== Mus musculus Naa16 N-alpha-acetyltransferase 16, NatA auxiliary subunit ==

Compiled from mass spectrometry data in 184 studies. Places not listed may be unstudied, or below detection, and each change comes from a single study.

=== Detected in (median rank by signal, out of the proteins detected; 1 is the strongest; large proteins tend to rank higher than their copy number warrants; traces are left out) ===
germinal vesicle oocytes  rank 740 of 3800 (2 studies, 710 to 760)
full-grown oocytes  rank 720 of 3200 (2 studies, 690 to 750)
J774A.1 cells (Mus musculus with Mycobacterium smegmatis)  rank 300 of 430 (1 study)
mini-oocytes  rank 1200 of 6000 (1 study)
oocytes  rank 960 of 3600 (5 studies, 500 to 3800)
MII oocytes  rank 1200 of 5200 (3 studies, 1100 to 1700)
Th2 cells  rank 1500 of 7200 (2 studies, 1200 to 1900)
late 2-cell embryo  rank 1300 of 5200 (2 studies, 950 to 1700)
late 1-cell embryo  rank 1400 of 5200 (2 studies, 1100 to 1800)
Th17 cells  rank 1600 of 6000 (1 study)
metaphase II oocytes  rank 880 of 1600 (1 study)
lymph node T cells  rank 1900 of 7000 (1 study)
8-cell embryo  rank 1500 of 3900 (2 studies, 1300 to 1600)
granulosa cells  rank 1400 of 3200 (1 study)
colon  rank 2400 of 9400 (2 studies, 1800 to 2900)
morula  rank 1400 of 3500 (2 studies, 1000 to 1900)
hematopoietic progenitor cells  rank 2000 of 6600 (1 study)
2-cell embryo  rank 1100 of 1800 (2 studies, 870 to 1300)
ML-1 cells  rank 2100 of 7000 (1 study)
embryo  rank 2000 of 5400 (2 studies, 1000 to 2900)
blastocyst  rank 1700 of 4000 (2 studies, 1400 to 2000)
1-cell embryo  rank 1300 of 2000 (2 studies, 970 to 1500)
LLC cells  rank 2200 of 5500 (1 study)
E0771 cells  rank 2300 of 6000 (1 study)
lung fibroblasts  rank 2500 of 7100 (1 study)
N9 microglia  rank 2400 of 6300 (1 study)
lung  rank 3000 of 9100 (3 studies, 2400 to 6100)
lung adenocarcinoma cells  rank 2400 of 5500 (1 study)
activated B cells  rank 2800 of 7800 (2 studies, 1700 to 3800)
retinal progenitor cells  rank 2200 of 4700 (1 study)
peritoneal exudate cells  rank 2200 of 4700 (1 study)
pancreatic cancer organoids  rank 2400 of 5100 (1 study)
oocytes and preimplantation embryos  rank 1800 of 2600 (1 study)
B16-F10 cells  rank 3000 of 7400 (1 study)
T cells  rank 3000 of 7400 (1 study)
NSC-34 cells  rank 2800 of 6300 (1 study)
colon epithelial cells  rank 3100 of 7700 (1 study)
blood progenitor cells  rank 3300 of 8300 (1 study)
iKras PDAC cells  rank 2600 of 5100 (1 study)
thymus  rank 3300 of 7900 (2 studies, 1200 to 5400)
cortical GFP-negative cells  rank 2100 of 3200 (1 study)
microglia  rank 3000 of 6100 (2 studies, 1200 to 4800)
activated splenocytes  rank 2700 of 5000 (1 study)
cytotoxic T cells  rank 3200 of 6600 (5 studies, 1500 to 3400)
liver  rank 3100 of 6000 (35 studies, middle half 2200 to 3600)
Hepa 1-6 cells  rank 3100 of 6100 (2 studies)
fetal liver HSPCs  rank 2500 of 3800 (1 study)
pluripotent stem cells  rank 3400 of 7000 (1 study)
embryonic stem cells  rank 2900 of 5100 (16 studies, middle half 2600 to 3200)
CD4+ T cells  rank 3400 of 7100 (6 studies, 2900 to 4900)
bone marrow inflammatory monocytes  rank 3300 of 6700 (1 study)
bone marrow-derived macrophages  rank 3700 of 7800 (3 studies, 3200 to 5100)
spermatogonia  rank 3500 of 7300 (1 study)
hepatoma cells  rank 3900 of 8600 (1 study)
spermatocytes  rank 3600 of 7000 (1 study)
MH22a cells  rank 3400 of 6300 (1 study)
gastruloids  rank 3100 of 5000 (1 study)
retina  rank 3400 of 5800 (1 study)
MIN6 cells  rank 4100 of 8300 (1 study)
head  rank 3400 of 5800 (1 study)
peritoneal mast cells  rank 3100 of 4700 (1 study)
cortical astrocytes  rank 3700 of 6500 (1 study)
somites  rank 4000 of 7500 (1 study)
CGR8 cells  rank 3600 of 6000 (1 study)
CD8+ T cells  rank 3800 of 6800 (9 studies, middle half 3200 to 4000)
fibroblasts  rank 4100 of 7900 (1 study)
B cells  rank 4000 of 7200 (2 studies, 3300 to 4600)
Hoxb8 progenitor cells  rank 3200 of 4800 (1 study)
anterior presomitic mesoderm  rank 4100 of 7500 (1 study)
BMA3.1A7 cells  rank 3500 of 5500 (1 study)
kidney tubules  rank 3700 of 6100 (2 studies, 3600 to 3800)
BV-2 cells  rank 3800 of 6200 (3 studies, 2800 to 4400)
kidney  rank 4100 of 7400 (4 studies, 3800 to 5400)
pancreas  rank 4200 of 7400 (2 studies, 3200 to 5100)
activated CD4+ T cells  rank 3400 of 4800 (1 study)
IMG microglial cells  rank 4300 of 7700 (2 studies, 4200 to 4300)
embryonic fibroblasts  rank 4000 of 6800 (11 studies, middle half 3500 to 4500)
glomeruli  rank 4800 of 9700 (1 study)
ovary  rank 3800 of 5900 (1 study)
immortalized bone marrow-derived macrophages  rank 3700 of 5700 (2 studies, 3200 to 4300)
podocytes  rank 4300 of 7400 (1 study)
AML cells  rank 3800 of 5600 (1 study)
brain  rank 4600 of 8300 (2 studies, 4100 to 5100)
NIH-3T3 cells  rank 4200 of 6800 (2 studies, 4000 to 4400)
preosteoclasts  rank 3800 of 5600 (1 study)
posterior presomitic mesoderm  rank 4500 of 7400 (1 study)
γδT17 cells  rank 4100 of 6100 (1 study)
spleen  rank 4800 of 8500 (4 studies, 1500 to 5600)
pancreatic islets  rank 4900 of 8500 (2 studies, 4000 to 5700)
diaphragm  rank 4100 of 6100 (1 study)
testis  rank 4700 of 7200 (1 study)
bone marrow  rank 4800 of 7600 (2 studies, 3600 to 6100)
round spermatids  rank 4600 of 7000 (1 study)
cultured microglia  rank 4700 of 7000 (1 study)
spinal cord macrophages  rank 5300 of 8400 (1 study)
stomach  rank 4900 of 7100 (1 study)
embryo head  rank 5000 of 7400 (1 study)
striatum  rank 5300 of 8300 (2 studies, 4500 to 6100)
kidney glomerulus  rank 5500 of 8800 (1 study)

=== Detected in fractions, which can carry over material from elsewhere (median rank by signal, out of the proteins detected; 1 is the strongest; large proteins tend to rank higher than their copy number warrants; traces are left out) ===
liver, membranes  rank 240 of 3500 (1 study)
J774 macrophages, light membranes  rank 890 of 3100 (1 study)

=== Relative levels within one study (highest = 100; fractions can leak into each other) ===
germinal vesicle oocytes 100, metaphase II oocytes 59, 8-cell embryo 55, 2-cell embryo 53, down to 4-cell embryo 26
liver 100, kidney 73, brain 42

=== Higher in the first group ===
primary B cells from mouse lymph nodes, activated in culture; LPS + IL-4 stimulation vs naive: 3.7× (n=3)
primary B cells from mouse lymph nodes; activated vs naive: 2.9× (n=3)
CD19+ B cells sorted from lymph nodes of adult C57BL/6 mice; LPS and IL-4 (24 h) vs naive: 1.9× (n=3)
splenic CD23+ B cells from mice, purified and stimulated in vitro; TLR9 ligand added vs none, in wild-type B cells stimulated with anti-IgM and anti-CD40: 1.4× (n=4)
splenic CD23+ B cells from mice, purified and stimulated in vitro; TLR9 ligand added vs none, in Rock1 knockout B cells stimulated with anti-IgM and anti-CD40: 1.4× (n=4)
B cells purified from lymph nodes of adult C57BL/6 mice; anti-CD40 (40 h) vs naive: 1.8× (n=3)
B cells purified from lymph nodes of adult C57BL/6 mice; anti-CD40 + IL-4 (40 h) vs naive: 1.7× (n=3)
B cells purified from lymph nodes of adult C57BL/6 mice; anti-IgM (40 h) vs naive: 3.1× (n=3)
B cells purified from lymph nodes of adult C57BL/6 mice; anti-IgM + anti-CD40 (40 h) vs naive: 3× (n=3); this study has 2 more such comparisons
primary CD4+ T cells from mice transduced with an empty vector; CD3/CD28 activation for 48 h vs non-stimulated, empty vector: 1.8× (n=4)
CD8+ T cells from wild-type mice; CD3/CD28 stimulation for 48 h vs not stimulated, Foxk1 knockout: 2× (n=4)
medium conditioned for 24 h by gonadal white adipose tissue adipocytes from high-fat-diet-fed mice; medium from Atg7 knockout adipocytes vs medium from wild type adipocytes, both on high-fat diet: 1.8× (n=4)
cytoplasmic fraction of livers from 3-month-old C57BL/6 mice; p62 T352A knock-in vs p62 wild type, both with hepatocyte Atg7 knockout: 1.6×
liver of adult male CD2F1 mice; C26 tumour-bearing cachexia vs PBS control, both vehicle-treated: 17× (n=4)
oocytes isolated from mouse ovaries; postnatal day 5 vs day 2: 3× (n=6)

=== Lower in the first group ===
primary B cells from mouse lymph nodes, activated in culture; rapamycin vs no rapamycin, both with anti-IgM + anti-CD40 + IL-4: 3.5× (n=3)
blastocysts from C57BL/6J female x PWK/PhJ male mice, cultured in vitro from 8-cell embryos vs full-grown oocytes of C57BL/6J female mice; blastocyst vs full-grown oocyte: 19× (n=2)
mouse embryonic fibroblasts and early iPSC colonies during reprogramming with Yamanaka factors; CYLD-deficient vs wild-type, day 4 of reprogramming: 1.5× (n=3)
mouse embryonic stem cell-derived gastruloids; 96 h vs 0 h: 1.8× (n=3)
mouse embryonic stem cell-derived gastruloids; 120 h vs 0 h: 1.7× (n=3)
liver of mice; advanced NASH (fibrotic) vs normal: 1.5× (n=8)
liver of mice; liver-specific Lonp1 knockout vs wild type: 2.2× (n=3)
cytoplasmic fraction of livers from 3-month-old C57BL/6 mice; hepatocyte-specific Atg7 knockout vs control: 1.6×
oocyte-like cells (mini-oocytes) induced in culture from mouse embryonic stem cells vs fully grown oocytes collected from ovaries of mice; 4F mini-oocytes (day 21) vs in vivo fully grown oocytes: 2.1× (n=3)
oocyte-like cells (mini-oocytes) induced in culture from mouse embryonic stem cells vs fully grown oocytes collected from ovaries of mice; 8F mini-oocytes (day 21) vs in vivo fully grown oocytes: 2.1× (n=3)
MutuDC dendritic cell line from mouse; CpG vs mock: 2.1× (n=3)
sorted male germ cells from mouse testis; zygotene vs leptotene spermatocytes: 1.6× (n=3)
splenic B cells from adult C57BL/6J mice; fluvastatin pre-treatment vs none, both LPS + IL-4 in cholesterol-free medium: 1.6× (n=4)

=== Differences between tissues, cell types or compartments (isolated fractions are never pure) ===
Mus musculus; kidney vs brain: 1.7× higher (n=2)
Mus musculus nuclear extract; kidney vs liver, ZT4: 2.6× lower (n=3)
Mus musculus nuclear extract; kidney vs liver, ZT7: 2.6× lower (n=3)
Mus musculus nuclear extract; kidney vs liver, ZT10: 2.4× lower (n=3)
Mus musculus; liver vs brain: 2.4× higher (n=2)
Mus musculus nuclear extract; lung vs liver, ZT7: 3.9× lower (n=3)
Mus musculus nuclear extract; lung vs liver, ZT10: 4.8× lower (n=3)